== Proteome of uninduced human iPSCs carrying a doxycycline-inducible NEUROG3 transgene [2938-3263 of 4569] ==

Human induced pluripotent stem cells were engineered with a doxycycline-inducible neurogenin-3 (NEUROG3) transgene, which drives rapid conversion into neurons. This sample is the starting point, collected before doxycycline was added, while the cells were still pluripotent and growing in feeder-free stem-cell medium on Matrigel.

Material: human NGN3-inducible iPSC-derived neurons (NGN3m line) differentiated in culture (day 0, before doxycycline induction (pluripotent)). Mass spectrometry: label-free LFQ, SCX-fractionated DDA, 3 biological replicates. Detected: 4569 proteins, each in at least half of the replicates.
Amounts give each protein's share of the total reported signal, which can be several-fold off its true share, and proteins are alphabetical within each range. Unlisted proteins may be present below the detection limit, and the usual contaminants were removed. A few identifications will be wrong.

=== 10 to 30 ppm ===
Cofactor required for Sp1 transcriptional activation subunit 6 (A0A1W2PRB8); L-aminoadipate-semialdehyde dehydrogenase-phosphopantetheinyl transferase (AASDHPPT); ATP-binding cassette sub-family D member 3 (ABCD3); Peroxisomal acyl-coenzyme A oxidase 1 (ACOX1); Acyl-CoA synthetase short-chain family member 3, mitochondrial (ACSS3); Beta-centractin (ACTR1B); ADP-ribosylhydrolase ARH3 (ADPRS); ATPase family gene 2 protein homolog A (AFG2A); A-kinase anchor protein 13 (AKAP13).
Dolichyl-phosphate beta-glucosyltransferase (ALG5); Protein angel homolog 2 (ANGEL2); Ankyrin-2 (ANK2); Anillin (ANLN); AP-1 complex subunit mu-1 (AP1M1); RNA helicase aquarius (AQR); Arf-GAP with Rho-GAP domain, ANK repeat and PH domain-containing protein 1 (ARAP1); Rho GTPase-activating protein 12 (ARHGAP12); Rho GTPase-activating protein 8 (ARHGAP8).
AT-rich interactive domain-containing protein 3A (ARID3A); ADP-ribosylation factor-like protein 8A (ARL8A); cAMP-regulated phosphoprotein 19 (ARPP19); Activating signal cointegrator 1 complex subunit 3 (ASCC3); ASNSD1 upstream open reading frame protein (ASDURF); Histone chaperone ASF1A (ASF1A); Abnormal spindle-like microcephaly-associated protein (ASPM); Isoaspartyl peptidase/L-asparaginase (ASRGL1); ATPase family AAA domain-containing protein 2 (ATAD2).
V-type proton ATPase 116 kDa subunit a 1 (ATP6V0A1); BAG family molecular chaperone regulator 4 (BAG4); 2-oxoisovalerate dehydrogenase subunit alpha, mitochondrial (BCKDHA); Breakpoint cluster region protein (BCR); Integrator complex assembly factor BRAT1 (BRAT1); TATA-binding protein-associated factor 172 (BTAF1); BUD13 homolog (BUD13); Carbonic anhydrase 2 (CA2); F-actin-uncapping protein LRRC16A (CARMIL1).
Calpastatin (CAST); Coiled-coil domain-containing protein 25 (CCDC25); Coiled-coil domain-containing protein 43 (CCDC43); Cyclin-K (CCNK); Vacuolar fusion protein CCZ1 homolog B (CCZ1B/CCZ1); Cell division cycle protein 23 homolog (CDC23); Sororin (CDCA5); Cyclin-dependent kinase 5 (CDK5); CDK5 regulatory subunit-associated protein 3 (CDK5RAP3).
Chromatin remodeling regulator CECR2 (CECR2); Centromere-associated protein E (CENPE); Centrosomal protein of 135 kDa (CEP135); Centrosomal protein 43 (CEP43); Chitinase domain-containing protein 1 (CHID1); Charged multivesicular body protein 7 (CHMP7); Chromatin accessibility complex protein 1 (CHRAC1); Citron Rho-interacting kinase (CIT); Polyribonucleotide 5'-hydroxyl-kinase Clp1 (CLP1).
Cytochrome c oxidase assembly factor 6 homolog (COA6); Cytochrome c oxidase assembly factor 7 (COA7); Procollagen galactosyltransferase 1 (COLGALT1); COMM domain-containing protein 9 (COMMD9); Catechol O-methyltransferase (COMT); Carbamoyl-phosphate synthase [ammonia], mitochondrial (CPS1); Crooked neck-like protein 1 (CRNKL1); Quinone oxidoreductase-like protein 1 (CRYZL1); Casein kinase I isoform delta (CSNK1D).
CTTNBP2 N-terminal-like protein (CTTNBP2NL); CWF19-like protein 1 (CWF19L1); DDB1- and CUL4-associated factor 1 (DCAF1); m7GpppN-mRNA hydrolase (DCP2); Dynactin subunit 3 (DCTN3); Deoxyribose-phosphate aldolase (DERA); DNA fragmentation factor subunit alpha (DFFA); Microprocessor complex subunit DGCR8 (DGCR8); 2-oxoadipate dehydrogenase complex component E1 (DHTKD1).
Pre-mRNA-splicing factor ATP-dependent RNA helicase PRP16 (DHX38); Disks large homolog 1 (DLG1); Disks large-associated protein 4 (DLGAP4); DNA methyltransferase 1-associated protein 1 (DMAP1); Dynein axonemal assembly factor 10 (DNAAF10); DnaJ homolog subfamily C member 21 (DNAJC21); Diphthine--ammonia ligase (DPH6); Dolichol-phosphate mannosyltransferase subunit 1 (DPM1); Dysferlin (DYSF).
Protein ecdysoneless homolog (ECD); Translation initiation factor eIF2B subunit epsilon (EIF2B5); Elongator complex protein 2 (ELP2); Band 4.1-like protein 5 (EPB41L5); Ephrin type-A receptor 1 (EPHA1); Epsin-1 (EPN1); ELKS/Rab6-interacting/CAST family member 1 (ERC1); ERO1-like protein alpha (ERO1A); Exocyst complex component 1 (EXOC1).
Exosome complex component CSL4 (EXOSC1); Exosome complex component RRP41 (EXOSC4); Histone-lysine N-methyltransferase EZH2 (EZH2); Protein FAM3C (FAM3C); NADPH:adrenodoxin oxidoreductase, mitochondrial (FDXR); Ferrochelatase, mitochondrial (FECH); FK506-binding protein 15 (FKBP15); Fragile X messenger ribonucleoprotein 1 (FMR1); Lysosomal alpha-glucosidase (GAA).
Galactokinase (GALK1); N-acetylgalactosaminyltransferase 7 (GALNT7); Neuromodulin (GAP43); Gem-associated protein 4 (GEMIN4); Ganglioside GM2 activator (GM2A); Guanine nucleotide-binding protein G(s) subunit alpha isoforms XLas (GNAS); Golgin subfamily A member 3 (GOLGA3); Golgin subfamily A member 4 (GOLGA4); EKC/KEOPS complex subunit GON7 (GON7).
GRIP1-associated protein 1 (GRIPAP1); Transcription initiation factor IIB (GTF2B); Transcription initiation factor IIE subunit beta (GTF2E2); Histone H1.1 (H1-1); Protein Hook homolog 1 (HOOK1); Interferon-induced transmembrane protein 2 (IFITM2); Integrin-linked kinase-associated serine/threonine phosphatase 2C (ILKAP); Type II inositol 1,4,5-trisphosphate 5-phosphatase (INPP5B); Integrator complex subunit 6 (INTS6).
Isochorismatase domain-containing protein 2 (ISOC2); Protein Jade-1 (JADE1); Probable JmjC domain-containing histone demethylation protein 2C (JMJD1C); Lysine-specific demethylase 6A (KDM6A); KH homology domain-containing protein 4 (KHDC4); Dyslexia-associated protein KIAA0319-like protein (KIAA0319L); Kinesin-like protein KIF15 (KIF15); Kinesin-like protein KIF1B (KIF1B); Kinesin-like protein KIF20A (KIF20A).
Kinesin-like protein KIF21A (KIF21A); LINE-1 retrotransposable element ORF1 protein (L1RE1); L-2-hydroxyglutarate dehydrogenase, mitochondrial (L2HGDH); Laminin subunit beta-1 (LAMB1); Glutathione S-transferase LANCL1 (LANCL1); La-related protein 4B (LARP4B); La-related protein 7 (LARP7); LIM and senescent cell antigen-like-containing domain protein 1 (LIMS1/LIMS2); Leucine-rich repeat-containing protein 57 (LRRC57).
Leucine-rich repeat and WD repeat-containing protein 1 (LRWD1); Tyrosine-protein kinase Lyn (LYN); Protein LZIC (LZIC); Leucine zipper transcription factor-like protein 1 (LZTFL1); E3 ubiquitin-protein transferase MAEA (MAEA); Alpha-mannosidase 2 (MAN2A1); Lysosomal alpha-mannosidase (MAN2B1); Serine/threonine-protein kinase MARK1 (MARK1); Myc-associated zinc finger protein (MAZ).
Mediator of RNA polymerase II transcription subunit 14 (MED14); Mediator of RNA polymerase II transcription subunit 27 (MED27); Transport and Golgi organization protein 1 homolog (MIA3); Protein AF1q (MLLT11); Matrix metalloproteinase-14 (MMP14); CDK-activating kinase assembly factor MAT1 (MNAT1); Helicase MOV-10 (MOV10); Mannose-6-phosphate isomerase (MPI); Large ribosomal subunit protein bL17m (MRPL17).
Large ribosomal subunit protein uL24m (MRPL24); Large ribosomal subunit protein bL32m (MRPL32); Small ribosomal subunit protein bS16m (MRPS16); ATP synthase F(0) complex subunit 8 (MT-ATP8); 5-formyltetrahydrofolate cyclo-ligase (MTHFS); Translation initiation factor IF-2, mitochondrial (MTIF2); Phosphatidylinositol-3-phosphate phosphatase MTMR1 (MTMR1); Methionine synthase (MTR); Mevalonate kinase (MVK).
Myosin VA (MYO5A); Unconventional myosin-VI (MYO6); N-alpha-acetyltransferase 35, NatC auxiliary subunit (NAA35); SH2/SH3 adapter protein NCK1 (NCK1); NADH dehydrogenase [ubiquinone] iron-sulfur protein 2, mitochondrial (NDUFS2); Ribosome quality control complex subunit NEMF (NEMF); NF-X1-type zinc finger protein NFXL1 (NFXL1); Neuroguidin (NGDN); Deaminated glutathione amidase (NIT1).
Notchless protein homolog 1 (NLE1); NAD(P) transhydrogenase, mitochondrial (NNT); Nucleolar complex protein 3 homolog (NOC3L); Histone-lysine N-methyltransferase NSD2 (NSD2); Cytosolic purine 5'-nucleotidase (NT5C2); Cytosolic 5'-nucleotidase 3A (NT5C3A); Cytosolic Fe-S cluster assembly factor NUBP2 (NUBP2); Nucleotide triphosphate diphosphatase NUDT15 (NUDT15); Nucleoporin NUP188 (NUP188).
Nucleoporin NUP42 (NUP42); Obscurin-like protein 1 (OBSL1); Oxysterol-binding protein-related protein 10 (OSBPL10); OTU domain-containing protein 4 (OTUD4); PCI domain-containing protein 2 (PCID2); Phosducin-like protein (PDCL); Pyruvate dehydrogenase phosphatase regulatory subunit, mitochondrial (PDPR); Peflin (PEF1); Retrotransposon-derived protein PEG10 (PEG10).
Protein pelota homolog (PELO); Membrane-associated progesterone receptor component 2 (PGRMC2); PHD finger protein 3 (PHF3); E3 SUMO-protein ligase PIAS4 (PIAS4); Phosphatidylinositol 4-phosphate 3-kinase C2 domain-containing subunit alpha (PIK3C2A); Phosphatidylinositol 3-kinase catalytic subunit type 3 (PIK3C3); Phosphoinositide 3-kinase regulatory subunit 4 (PIK3R4); cAMP-dependent protein kinase inhibitor beta (PKIB); Serine/threonine-protein kinase N1 (PKN1).
Plexin-A1 (PLXNA1); Polyamine-modulated factor 1 (PMF1); Protein O-glucosyltransferase 3 (POGLUT3); DNA polymerase alpha subunit B (POLA2); DNA-directed RNA polymerase I subunit RPA2 (POLR1B); DNA-directed RNA polymerase I subunit RPA43 (POLR1F); Nuclear envelope pore membrane protein POM 121C (POM121C/POM121B); Periphilin-1 (PPHLN1); RING-type E3 ubiquitin-protein ligase PPIL2 (PPIL2).
Protein phosphatase 1A (PPM1A); Serine/threonine-protein phosphatase 1 regulatory subunit 10 (PPP1R10); Peptidylprolyl isomerase domain and WD repeat-containing protein 1 (PPWD1); cAMP-dependent protein kinase catalytic subunit alpha (PRKACA/PRKACB); cAMP-dependent protein kinase type I-beta regulatory subunit (PRKAR1B); Serine/threonine-protein kinase D2 (PRKD2); Pre-mRNA-splicing factor 38B (PRPF38B); Pre-mRNA-processing factor 39 (PRPF39); Ribose-phosphate pyrophosphokinase 2 (PRPS2).
Phosphoribosyltransferase domain-containing protein 1 (PRTFDC1); Prostaglandin E synthase 2 (PTGES2); Prostaglandin reductase 2 (PTGR2); Protein tyrosine phosphatase type IVA 2 (PTP4A2); Tyrosine-protein phosphatase non-receptor type 13 (PTPN13); Paxillin (PXN); Nicotinate-nucleotide pyrophosphorylase [carboxylating] (QPRT); Queuine tRNA-ribosyltransferase catalytic subunit 1 (QTRT1); Queuine tRNA-ribosyltransferase accessory subunit 2 (QTRT2).
Ras-related protein Rab-2B (RAB2B); Ras-related protein Rab-5B (RAB5B); Ras GTPase-activating protein 1 (RASA1); RNA-binding protein 12B (RBM12B); RNA-binding protein 47 (RBM47); RNA-binding motif protein, X-linked 2 (RBMX2); RCC1-like G exchanging factor-like protein (RCC1L); RAB11-binding protein RELCH (RELCH); RNA exonuclease 4 (REXO4).
Serine/threonine-protein kinase RIO1 (RIOK1); Regulation of nuclear pre-mRNA domain-containing protein 2 (RPRD2); Ras-related protein R-Ras2 (RRAS2); RING1 and YY1-binding protein (RYBP); Protein Smaug homolog 2 (SAMD4B); Retinoid-inducible serine carboxypeptidase (SCPEP1); Secernin-1 (SCRN1); Translocation protein SEC62 (SEC62); Semaphorin-4C (SEMA4C).
Septin-8 (SEPTIN8); Serpin B6 (SERPINB6); Histone-lysine N-methyltransferase SETDB1 (SETDB1); Sideroflexin-2 (SFXN2); Endophilin-B1 (SH3GLB1); SHC-transforming protein 1 (SHC1); Sodium-dependent phosphate transporter 1 (SLC20A1); Choline transporter-like protein 1 (SLC44A1); Kanadaptin (SLC4A1AP).
STE20-like serine/threonine-protein kinase (SLK); Nonsense-mediated mRNA decay factor SMG8 (SMG8); Survival motor neuron protein (SMN1); Synaptosomal-associated protein 29 (SNAP29); Vacuolar-sorting protein SNF8 (SNF8); Sorting nexin-27 (SNX27); Cytospin-B (SPECC1); Cytospin-A (SPECC1L); Signal transducing adapter molecule 2 (STAM2).
Stomatin (STOM); Surfeit locus protein 1 (SURF1); Surfeit locus protein 6 (SURF6); Synaptotagmin-2 (SYT2); TGF-beta-activated kinase 1 and MAP3K7-binding protein 1 (TAB1); Transcription initiation factor TFIID subunit 7 (TAF7); Phosphatidate cytidylyltransferase, mitochondrial (TAMM41); TBC1 domain family member 9B (TBC1D9B); Tyrosyl-DNA phosphodiesterase 2 (TDP2).
Telomeric repeat-binding factor 1 (TERF1); Testin (TES); Transcription factor Dp-1 (TFDP1); Tuftelin-interacting protein 11 (TFIP11); THO complex subunit 7 (THOC7); Talin-2 (TLN2); Target of EGR1 protein 1 (TOE1); Target of Myb1 membrane trafficking protein (TOM1); TOX high mobility group box family member 4 (TOX4).
Apoptosis-stimulating of p53 protein 2 (TP53BP2); Trafficking protein particle complex subunit 4 (TRAPPC4); Trafficking protein particle complex subunit 6B (TRAPPC6B); Tripartite motif-containing protein 26 (TRIM26); Thyroid receptor-interacting protein 6 (TRIP6); Tetratricopeptide repeat protein 19, mitochondrial (TTC19); Tetratricopeptide repeat protein 38 (TTC38); Transcription termination factor 2 (TTF2); TELO2-interacting protein 2 (TTI2).
UDP-N-acetylhexosamine pyrophosphorylase (UAP1); Ubiquitin-associated domain-containing protein 1 (UBAC1); Ubiquitin/ISG15-conjugating enzyme E2 L6 (UBE2L6); Ubiquitin-conjugating enzyme E2 T (UBE2T); Ubiquitin-like protein 5 (UBL5); Ubinuclein-2 (UBN2); UBX domain-containing protein 4 (UBXN4); E3 ubiquitin-protein ligase UHRF2 (UHRF2); Protein unc-119 homolog B (UNC119B).
Ubiquitin carboxyl-terminal hydrolase 13 (USP13); Ubiquitin carboxyl-terminal hydrolase 15 (USP15); Utrophin (UTRN); Vacuolar protein sorting-associated protein 16 homolog (VPS16); Vacuolar protein sorting-associated protein 29 (VPS29); Vacuolar protein sorting-associated protein 33A (VPS33A); Vam6/Vps39-like protein (VPS39); von Willebrand factor A domain-containing protein 5A (VWA5A); von Willebrand factor A domain-containing protein 8 (VWA8).
Wings apart-like protein homolog (WAPL); Actin-binding protein WASF2 (WASF2); WASH complex subunit 5 (WASHC5); WD repeat-containing protein 48 (WDR48); GATOR2 complex protein WDR59 (WDR59); Telomerase Cajal body protein 1 (WRAP53); Pre-mRNA-splicing factor SYF1 (XAB2); DNA repair protein complementing XP-C cells (XPC); Transcriptional repressor protein YY1 (YY1).
Zinc finger C2HC domain-containing protein 1A (ZC2HC1A); Zinc finger CCCH domain-containing protein 18 (ZC3H18); Zinc finger protein 42 homolog (ZFP42); Zinc finger MYM-type protein 4 (ZMYM4); Zinc finger protein 106 (ZNF106); Zinc finger protein 423 (ZNF423); Zinc finger protein 579 (ZNF579); Zinc finger protein 593 (ZNF593); E3 ubiquitin-protein ligase ZNF598 (ZNF598).
Zinc finger protein 93 (ZNF93); Box C/D snoRNA protein 1 (ZNHIT6).